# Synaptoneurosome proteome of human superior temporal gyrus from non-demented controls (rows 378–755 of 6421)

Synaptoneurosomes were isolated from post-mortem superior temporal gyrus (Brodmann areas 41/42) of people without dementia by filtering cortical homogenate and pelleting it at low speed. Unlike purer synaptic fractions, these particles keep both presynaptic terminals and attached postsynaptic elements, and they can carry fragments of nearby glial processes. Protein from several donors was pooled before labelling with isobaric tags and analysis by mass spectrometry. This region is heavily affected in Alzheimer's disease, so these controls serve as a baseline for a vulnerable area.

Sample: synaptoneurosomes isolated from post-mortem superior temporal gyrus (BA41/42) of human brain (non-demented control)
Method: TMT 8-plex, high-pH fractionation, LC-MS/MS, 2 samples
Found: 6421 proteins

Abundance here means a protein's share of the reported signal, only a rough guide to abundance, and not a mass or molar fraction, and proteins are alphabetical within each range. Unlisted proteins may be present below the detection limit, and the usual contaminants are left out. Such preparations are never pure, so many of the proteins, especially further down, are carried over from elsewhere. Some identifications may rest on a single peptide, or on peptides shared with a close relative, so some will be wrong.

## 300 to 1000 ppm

| symbol | description |
| --- | --- |
| AAK1 | AP2-associated protein kinase 1 |
| ABAT | 4-aminobutyrate aminotransferase, mitochondrial |
| ACACA | Acetyl-CoA carboxylase 1 |
| ACOT7 | Cytosolic acyl coenzyme A thioester hydrolase |
| ACSL6 | Long-chain-fatty-acid--CoA ligase 6 |
| ACTC1/ACTG2 | Actin, alpha cardiac muscle 1 |
| ACTR1A | Alpha-centractin |
| ACTR2 | Actin-related protein 2 |
| ACTR3 | Actin-related protein 3 |
| ADD3 | Gamma-adducin |
| ADGRL1 | Adhesion G protein-coupled receptor L1 |
| AFDN | Afadin |
| AGAP2 | Arf-GAP with GTPase, ANK repeat and PH domain-containing protein 2 |
| AGL | Glycogen debranching enzyme |
| AHCY | Adenosylhomocysteinase |
| AHNAK | Neuroblast differentiation-associated protein AHNAK |
| AHNAK2 | Protein AHNAK2 |
| AIFM1 | Apoptosis-inducing factor 1, mitochondrial |
| AK1 | Adenylate kinase isoenzyme 1 |
| AK3 | GTP:AMP phosphotransferase AK3, mitochondrial |
| AK5 | Adenylate kinase isoenzyme 5 |
| ALCAM | CD166 antigen |
| ALDH1L1 | Cytosolic 10-formyltetrahydrofolate dehydrogenase |
| ALDH4A1 | Delta-1-pyrroline-5-carboxylate dehydrogenase, mitochondrial |
| ALDH5A1 | Succinate-semialdehyde dehydrogenase, mitochondrial |
| ALDH9A1 | 4-trimethylaminobutyraldehyde dehydrogenase |
| ANKS1B | Ankyrin repeat and sterile alpha motif domain-containing protein 1B |
| ANLN | Anillin |
| ANXA5 | Annexin A5 |
| ANXA7 | Annexin A7 |
| AP1G1 | AP-1 complex subunit gamma-1 |
| APMAP | Adipocyte plasma membrane-associated protein |
| ARF1/ARF3 | ADP-ribosylation factor 1 |
| ARF5 | ADP-ribosylation factor 5 |
| ARFGEF2 | Brefeldin A-inhibited guanine nucleotide-exchange protein 2 |
| ARFGEF3 | Brefeldin A-inhibited guanine nucleotide-exchange protein 3 |
| ARHGAP21 | Rho GTPase-activating protein 21 |
| ARHGAP35 | Rho GTPase-activating protein 35 |
| ARHGAP5 | Rho GTPase-activating protein 5 |
| ARHGDIA | Rho GDP-dissociation inhibitor 1 |
| ARHGEF2 | Rho guanine nucleotide exchange factor 2 |
| ARHGEF7 | Rho guanine nucleotide exchange factor 7 |
| ARPC1A | Actin-related protein 2/3 complex subunit 1A |
| ARPC2 | Actin-related protein 2/3 complex subunit 2 |
| ATIC | Bifunctional purine biosynthesis protein ATIC |
| ATP1B2 | Sodium/potassium-transporting ATPase subunit beta-2 |
| ATP2B3 | Plasma membrane calcium-transporting ATPase 3 |
| ATP5F1 | ATP synthase F(0) complex subunit B1, mitochondrial |
| ATP5ME | ATP synthase F(0) complex subunit e, mitochondrial |
| ATP5MG | ATP synthase F(0) complex subunit g, mitochondrial |
| ATP5PF | ATP synthase peripheral stalk subunit F6, mitochondrial |
| ATP6V1G2 | V-type proton ATPase subunit G 2 |
| BCAP31 | B-cell receptor-associated protein 31 |
| BDH1 | D-beta-hydroxybutyrate dehydrogenase, mitochondrial |
| BTBD8 | BTB/POZ domain-containing protein 8 |
| C2CD5 | C2 domain-containing protein 5 |
| C3 | Complement C3 |
| CA4 | Carbonic anhydrase 4 |
| CADM2 | Cell adhesion molecule 2 |
| CAMK1D | Calcium/calmodulin-dependent protein kinase type 1D |
| CAMK4 | Calcium/calmodulin-dependent protein kinase type IV |
| CAPN1 | Calpain 1, (Mu/I) large subunit, isoform CRA_b |
| CARS1 | Cysteine--tRNA ligase, cytoplasmic |
| CASK | Peripheral plasma membrane protein CASK |
| CASKIN1 | Caskin-1 |
| CDC37 | Hsp90 co-chaperone Cdc37 |
| CDC42 | Cell division control protein 42 homolog |
| CDC42BPB | Serine/threonine-protein kinase MRCK beta |
| CEND1 | Cell cycle exit and neuronal differentiation protein 1 |
| CEP170 | Centrosomal protein of 170 kDa |
| CEP170B | Centrosomal protein of 170 kDa protein B |
| CHCHD3 | MICOS complex subunit MIC19 |
| CLIP1 | CAP-Gly domain-containing linker protein 1 |
| CLTB | Clathrin light chain B |
| CLU | Clusterin |
| CNRIP1 | CB1 cannabinoid receptor-interacting protein 1 |
| CNTN2 | Contactin-2 |
| COPA | Coatomer subunit alpha |
| COPS4 | COP9 signalosome complex subunit 4 |
| CORO1A | Coronin-1A |
| COX5A | Cytochrome c oxidase subunit 5A, mitochondrial |
| COX5B | Cytochrome c oxidase subunit 5B, mitochondrial |
| CPLX1 | Complexin-1 |
| CPNE5 | Copine-5 |
| CPNE6 | Copine-6 |
| CRAT | Carnitine O-acetyltransferase |
| CRYZ | Quinone oxidoreductase |
| CSDE1 | Cold shock domain-containing protein E1 |
| CSE1L | Exportin-2 |
| CTBP1 | C-terminal-binding protein 1 |
| CTNND2 | Catenin delta-2 |
| CTTN | Src substrate cortactin |
| CUL2 | Cullin-2 |
| CUL3 | Cullin-3 |
| CYCS | Cytochrome c |
| CYLD | Ubiquitin carboxyl-terminal hydrolase CYLD |
| DARS1 | Aspartate--tRNA ligase, cytoplasmic |
| DBI | Acyl-CoA-binding protein |
| DCLK2 | Serine/threonine-protein kinase DCLK2 |
| DCTN2 | Dynactin subunit 2 |
| DDB1 | DNA damage-binding protein 1 |
| DDX1 | ATP-dependent RNA helicase DDX1 |
| DECR1 | 2,4-dienoyl-CoA reductase [(3E)-enoyl-CoA-producing], mitochondrial |
| DIP2B | Disco-interacting protein 2 homolog B |
| DLG2 | Disks large homolog 2 |
| DLST | Dihydrolipoyllysine-residue succinyltransferase component of 2-oxoglutarate dehydrogenase complex, mitochondrial |
| DMTN | Dematin |
| DNAAF10 | Dynein axonemal assembly factor 10 |
| DNAJB2 | DnaJ homolog subfamily B member 2 |
| DNAJC5 | DnaJ homolog subfamily C member 5 |
| DNM3 | Dynamin-3 |
| DPP10 | Inactive dipeptidyl peptidase 10 |
| DPYSL4 | Dihydropyrimidinase-related protein 4 |
| DSTN | Destrin |
| DYNC1LI1 | Cytoplasmic dynein 1 light intermediate chain 1 |
| DYNC1LI2 | Cytoplasmic dynein 1 light intermediate chain 2 |
| E7ENQ6 | NADH dehydrogenase [ubiquinone] 1 alpha subcomplex subunit 13 |
| EEF1A2 | Elongation factor 1-alpha 2 |
| EEF1G | Elongation factor 1-gamma |
| EIF4A2 | Eukaryotic initiation factor 4A-II |
| EIF4B | Eukaryotic translation initiation factor 4B |
| EIF4G1 | Eukaryotic translation initiation factor 4 gamma 1 |
| EPHA4 | Ephrin type-A receptor 4 |
| EPRS1 | Bifunctional glutamate/proline--tRNA ligase |
| EPS15L1 | Epidermal growth factor receptor substrate 15-like 1 |
| ETFA | Electron transfer flavoprotein subunit alpha, mitochondrial |
| ETFB | Electron transfer flavoprotein subunit beta |
| EXOC5 | Exocyst complex component 5 |
| EXOC7 | Exocyst complex component 7 |
| FABP3 | Fatty acid-binding protein, heart |
| FAHD1 | Oxaloacetate tautomerase FAHD1, mitochondrial |
| FARSB | Phenylalanine--tRNA ligase beta subunit |
| FHL1 | Four and a half LIM domains protein 1 |
| FKBP4 | Peptidyl-prolyl cis-trans isomerase FKBP4 |
| FLNA | Filamin-A |
| FLOT1 | Flotillin-1 |
| FMNL2/FMNL3 | Formin-like protein 2 |
| G6PD | Glucose-6-phosphate 1-dehydrogenase |
| GABBR2 | Gamma-aminobutyric acid type B receptor subunit 2 |
| GABRA1 | Gamma-aminobutyric acid receptor subunit alpha-1 |
| GAD2 | Glutamate decarboxylase 2 |
| GANAB | Neutral alpha-glucosidase AB |
| GARS1 | Glycine--tRNA ligase |
| GATD3 | Glutamine amidotransferase-like class 1 domain-containing protein 3, mitochondrial |
| GDAP1 | Ganglioside-induced differentiation-associated protein 1 |
| GDI2 | Rab GDP dissociation inhibitor beta |
| GLOD4 | Glyoxalase domain-containing protein 4 |
| GNAQ | Guanine nucleotide-binding protein G(q) subunit alpha |
| GNAS | Guanine nucleotide-binding protein G(s) subunit alpha isoforms short |
| GNAZ | Guanine nucleotide-binding protein G(z) subunit alpha |
| GNG2 | Guanine nucleotide-binding protein G(I)/G(S)/G(O) subunit gamma-2 |
| GNL1 | Guanine nucleotide-binding protein-like 1 |
| GPD1L | Glycerol-3-phosphate dehydrogenase 1-like protein |
| GPR158 | Metabotropic glycine receptor |
| GRIA3 | Glutamate receptor 3 |
| GRIN1 | Glutamate receptor ionotropic, NMDA 1 |
| GRM5 | Metabotropic glutamate receptor 5 |
| GSK3B | Glycogen synthase kinase-3 beta |
| GSS | Glutathione synthetase |
| GSTM2 | Glutathione S-transferase Mu 2 |
| GSTM3 | Glutathione S-transferase Mu 3 |
| GSTO1 | Glutathione S-transferase omega-1 |
| HADH | Hydroxyacyl-coenzyme A dehydrogenase, mitochondrial |
| HECTD4 | Probable E3 ubiquitin-protein ligase HECTD4 |
| HGS | Hepatocyte growth factor-regulated tyrosine kinase substrate |
| HIP1R | Huntingtin-interacting protein 1-related protein |
| HP | Haptoglobin |
| HPCAL1 | Hippocalcin-like protein 1 |
| HPCAL4 | Hippocalcin-like protein 4 |
| HPRT1 | Hypoxanthine-guanine phosphoribosyltransferase |
| HSD17B4 | Peroxisomal multifunctional enzyme type 2 |
| HSPE1 | 10 kDa heat shock protein, mitochondrial |
| HUWE1 | E3 ubiquitin-protein ligase HUWE1 |
| HYOU1 | Hypoxia up-regulated protein 1 |
| IARS2 | Isoleucine--tRNA ligase, mitochondrial |
| ICAM5 | Intercellular adhesion molecule 5 |
| IPO5 | Importin-5 |
| KBTBD11 | Kelch repeat and BTB domain-containing protein 11 |
| KIAA0513 | Uncharacterized protein KIAA0513 |
| KIAA1217 | Sickle tail protein homolog |
| KIF1A | Kinesin-like protein KIF1A |
| KIF2A | Kinesin-like protein KIF2A |
| KIF5B | Kinesin-1 heavy chain |
| KTN1 | Kinectin |
| LANCL1 | LanC lantibiotic synthetase component C-like 1 (Bacterial), isoform CRA_b |
| LANCL2 | LanC-like protein 2 |
| LAP3 | Cytosol aminopeptidase |
| LARP1 | La-related protein 1 |
| LASP1 | LIM and SH3 domain protein 1 |
| LGI1 | Leucine-rich glioma-inactivated protein 1 |
| LRRC47 | Leucine-rich repeat-containing protein 47 |
| LY6H | Lymphocyte antigen 6H |
| MADD | MAP kinase-activating death domain protein |
| MAG | Myelin-associated glycoprotein |
| MAOA | Amine oxidase [flavin-containing] A |
| MAP4 | Microtubule-associated protein 4 |
| MAPK1 | Mitogen-activated protein kinase 1 |
| MAPRE2 | Microtubule-associated protein RP/EB family member 2 |
| MAPRE3 | Microtubule-associated protein RP/EB family member 3 |
| MFN2 | Mitofusin-2 |
| MICAL3 | [F-actin]-monooxygenase MICAL3 |
| MINK1 | Misshapen-like kinase 1 |
| MOB4 | MOB-like protein phocein |
| MPP2 | MAGUK p55 subfamily member 2 |
| MPRIP | Myosin phosphatase Rho-interacting protein |
| MSN | Moesin |
| MTCH1 | Mitochondrial carrier homolog 1 |
| MTCL3 | Microtubule cross-linking factor 3 |
| MTHFD1 | C-1-tetrahydrofolate synthase, cytoplasmic |
| MTOR | Serine/threonine-protein kinase mTOR |
| MYL12A/MYL12B | Myosin regulatory light chain 12A |
| MYO1D | Unconventional myosin-Id |
| NAPA | Alpha-soluble NSF attachment protein |
| NBEA | Neurobeachin |
| NCAN | Neurocan core protein |
| NCDN | Neurochondrin |
| NCS1 | Neuronal calcium sensor 1 |
| NDUFA12 | NADH dehydrogenase [ubiquinone] 1 alpha subcomplex subunit 12 |
| NDUFA4 | Cytochrome c oxidase subunit NDUFA4 |
| NDUFA9 | NADH dehydrogenase [ubiquinone] 1 alpha subcomplex subunit 9, mitochondrial |
| NDUFAB1 | Acyl carrier protein, mitochondrial |
| NDUFB10 | NADH dehydrogenase [ubiquinone] 1 beta subcomplex subunit 10 |
| NDUFB9 | NADH dehydrogenase [ubiquinone] 1 beta subcomplex subunit 9 |
| NDUFS2 | NADH dehydrogenase [ubiquinone] iron-sulfur protein 2, mitochondrial |
| NDUFS3 | NADH dehydrogenase [ubiquinone] iron-sulfur protein 3, mitochondrial |
| NDUFV2 | NADH dehydrogenase [ubiquinone] flavoprotein 2, mitochondrial |
| NEFH | Neurofilament heavy polypeptide |
| NF1 | Neurofibromin |
| NIPSNAP2 | Protein NipSnap homolog 2 |
| NME2 | Nucleoside diphosphate kinase B |
| NPTX1 | Neuronal pentraxin-1 |
| NRXN1 | Neurexin-1 |
| NRXN3 | Neurexin-3 |
| NUDC | Nuclear migration protein nudC |
| OGA | Protein O-GlcNAcase |
| OGT | UDP-N-acetylglucosamine--peptide N-acetylglucosaminyltransferase 110 kDa subunit |
| OMG | Oligodendrocyte-myelin glycoprotein |
| PADI2 | Protein-arginine deiminase type-2 |
| PAICS | Bifunctional phosphoribosylaminoimidazole carboxylase/phosphoribosylaminoimidazole succinocarboxamide synthetase |
| PAK1 | Serine/threonine-protein kinase PAK 1 |
| PALS2 | Protein PALS2 |
| PARK7 | Parkinson disease protein 7 |
| PC | Pyruvate carboxylase, mitochondrial |
| PCBP1 | Poly(rC)-binding protein 1 |
| PCCA | Propionyl-CoA carboxylase alpha chain, mitochondrial |
| PCCB | Propionyl-CoA carboxylase beta chain, mitochondrial |
| PCDH1 | Protocadherin-1 |
| PCDH9 | Protocadherin-9 |
| PCMT1 | Protein-L-isoaspartate(D-aspartate) O-methyltransferase |
| PDHX | Pyruvate dehydrogenase protein X component, mitochondrial |
| PDIA4 | Protein disulfide-isomerase A4 |
| PEA15 | Astrocytic phosphoprotein PEA-15 |
| PFKL | ATP-dependent 6-phosphofructokinase, liver type |
| PGD | 6-phosphogluconate dehydrogenase, decarboxylating |
| PGM1 | Phosphoglucomutase-1 |
| PHB1 | Prohibitin 1 |
| PHF24 | PHD finger protein 24 |
| PHGDH | D-3-phosphoglycerate dehydrogenase |
| PHYHIP | Phytanoyl-CoA hydroxylase-interacting protein |
| PHYHIPL | Phytanoyl-CoA hydroxylase-interacting protein-like |
| PIN1 | Peptidyl-prolyl cis-trans isomerase NIMA-interacting 1 |
| PIP4K2B | Phosphatidylinositol 5-phosphate 4-kinase type-2 beta |
| PIP5K1C | Phosphatidylinositol 4-phosphate 5-kinase type-1 gamma |
| PITPNA | Phosphatidylinositol transfer protein alpha isoform |
| PLXNA1 | Plexin-A1 |
| PPFIA2 | Liprin-alpha-2 |
| PPIB | Peptidyl-prolyl cis-trans isomerase B |
| PPP1CB | Serine/threonine-protein phosphatase PP1-beta catalytic subunit |
| PPP1R7 | Protein phosphatase 1 regulatory subunit 7 |
| PPP1R9A | Neurabin-1 |
| PPP1R9B | Neurabin-2 |
| PPP5C | Serine/threonine-protein phosphatase 5 |
| PRDX3 | Thioredoxin-dependent peroxide reductase, mitochondrial |
| PRDX6 | Peroxiredoxin-6 |
| PREPL | Prolyl endopeptidase-like |
| PRKACB | cAMP-dependent protein kinase catalytic subunit beta |
| PRKAR2B | Protein kinase, cAMP-dependent, regulatory, type II, beta |
| PRKCA | Protein kinase C alpha type |
| PRKCE | Protein kinase C epsilon type |
| PRKCSH | Glucosidase 2 subunit beta |
| PRNP | Major prion protein |
| PRRT2 | Proline-rich transmembrane protein 2 |
| PRXL2A | Peroxiredoxin-like 2A |
| PSAT1 | Phosphoserine aminotransferase |
| PSMC1 | 26S proteasome regulatory subunit 4 |
| PSMC2 | 26S proteasome regulatory subunit 7 |
| PSMC3 | 26S proteasome regulatory subunit 6A |
| PSMD1 | 26S proteasome non-ATPase regulatory subunit 1 |
| PSMD2 | 26S proteasome non-ATPase regulatory subunit 2 |
| PSMD3 | 26S proteasome non-ATPase regulatory subunit 3 |
| PTGES2 | Prostaglandin E synthase 2 |
| PTPN23 | Tyrosine-protein phosphatase non-receptor type 23 |
| PTPRD | Receptor-type tyrosine-protein phosphatase delta |
| PYGM | Glycogen phosphorylase, muscle form |
| RAB10 | Ras-related protein Rab-10 |
| RAB18 | Ras-related protein Rab-18 |
| RAB2B | Ras-related protein Rab-2B |
| RAB35 | Ras-related protein Rab-35 |
| RAB3GAP2 | Rab3 GTPase-activating protein non-catalytic subunit |
| RABGAP1 | Rab GTPase-activating protein 1 |
| RAC1 | Ras-related C3 botulinum toxin substrate 1 |
| RAD23B | UV excision repair protein RAD23 homolog B |
| RAN | GTP-binding nuclear protein Ran |
| RANBP1 | Ran-specific GTPase-activating protein |
| RAP1B | Ras-related protein Rap-1b |
| RAP2B | Ras-related protein Rap-2b |
| RDX | Radixin |
| RHOA | Transforming protein RhoA |
| RNH1 | Ribonuclease inhibitor |
| RPN1 | Dolichyl-diphosphooligosaccharide--protein glycosyltransferase subunit 1 |
| RTN3 | Reticulon-3 |
| SACM1L | Phosphatidylinositol-3-phosphatase SAC1 |
| SACS | Sacsin |
| SAMM50 | Sorting and assembly machinery component 50 homolog |
| SCG2 | Secretogranin-2 |
| SDHB | Succinate dehydrogenase [ubiquinone] iron-sulfur subunit, mitochondrial |
| SEPTIN2 | Septin-2 |
| SEPTIN4 | Septin-4 |
| SFXN1 | Sideroflexin-1 |
| SH3GLB2 | Endophilin-B2 |
| SHTN1 | Shootin-1 |
| SKIC3 | Superkiller complex protein 3 |
| SLC12A2 | Solute carrier family 12 member 2 |
| SLC25A5/SLC25A31 | ADP/ATP translocase 2 |
| SLC44A1 | Choline transporter-like protein 1 |
| SLC44A2 | Choline transporter-like protein 2 |
| SLC4A10/SLC4A7 | Sodium-driven chloride bicarbonate exchanger |
| SLC4A4 | Electrogenic sodium bicarbonate cotransporter 1 |
| SLC8A2 | Sodium/calcium exchanger 2 |
| SLK | STE20-like serine/threonine-protein kinase |
| SNCG | Gamma-synuclein |
| SND1 | Staphylococcal nuclease domain-containing protein 1 |
| SOD1 | Superoxide dismutase [Cu-Zn] |
| SORBS1 | Sorbin and SH3 domain-containing protein 1 |
| SORBS2 | Sorbin and SH3 domain-containing protein 2 |
| SPTB | Spectrin beta chain, erythrocytic |
| SPTBN4 | Spectrin beta chain, non-erythrocytic 4 |
| SRGAP3 | SLIT-ROBO Rho GTPase-activating protein 3 |
| STMN1 | Stathmin |
| STRAP | Serine-threonine kinase receptor-associated protein |
| SYNPO | Synaptopodin |
| SYT12 | Synaptotagmin-12 |
| SYT7 | Synaptotagmin-7 |
| TACC1 | Transforming acidic coiled-coil-containing protein 1 |
| THY1 | Thy-1 membrane glycoprotein |
| TJP1 | Tight junction protein 1 |
| TJP2 | Tight junction protein 2 (Zona occludens 2), isoform CRA_a |
| TLN1 | Talin-1 |
| TMOD2 | Tropomodulin-2 |
| TPD52 | Tumor protein D52 |
| TPM4 | Tropomyosin alpha-4 chain |
| TPP2 | Tripeptidyl-peptidase 2 |
| TRAP1 | Heat shock protein 75 kDa, mitochondrial |
| TRIM2 | Tripartite motif-containing protein 2 |
| TRIO | Triple functional domain protein |
| TSPAN7 | Tetraspanin-7 |
| TUBA1B | Tubulin alpha-1B chain |
| TUBA4A | Tubulin alpha-4A chain |
| TUBB | Tubulin beta chain |
| UGP2 | UTP--glucose-1-phosphate uridylyltransferase |
| UNC13A | Protein unc-13 homolog A |
| UQCRB | Cytochrome b-c1 complex subunit 7 |
| UQCRFS1/UQCRFS1P1 | Cytochrome b-c1 complex subunit Rieske, mitochondrial |
| USO1 | General vesicular transport factor p115 |
| USP14 | Ubiquitin carboxyl-terminal hydrolase 14 |
| USP5 | Ubiquitin carboxyl-terminal hydrolase 5 |
| VAMP2 | Vesicle-associated membrane protein 2 |
| VAPA | Vesicle-associated membrane protein-associated protein A |
| VCL | Vinculin |
| VGF | Neurosecretory protein VGF |
| VIM | Vimentin |
| VPS13A | Intermembrane lipid transfer protein VPS13A |
| VPS13C | Intermembrane lipid transfer protein VPS13C |
| WDR44 | WD repeat-containing protein 44 |
| WDR7 | WD repeat-containing protein 7 |
| YARS1 | Tyrosine--tRNA ligase, cytoplasmic |
| YWHAB | 14-3-3 protein beta/alpha |
| YWHAQ | 14-3-3 protein theta |